**Vesicle-fusing ATPase (LOC100788150) in Glycine max [I1LTU5]**

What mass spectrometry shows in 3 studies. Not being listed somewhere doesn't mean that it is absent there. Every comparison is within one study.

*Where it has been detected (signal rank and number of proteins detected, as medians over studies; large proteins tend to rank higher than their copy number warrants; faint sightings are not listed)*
• leaf; rank 2500 of 7200 (1 study)
• radicle; rank 2000 of 3100 (1 study)

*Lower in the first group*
• flooding (2 days) vs non-flooded, in wild type [roots including hypocotyl of 4-day-old soybean seedlings, cultivar Enrei]: quantified only in WT control (n=3)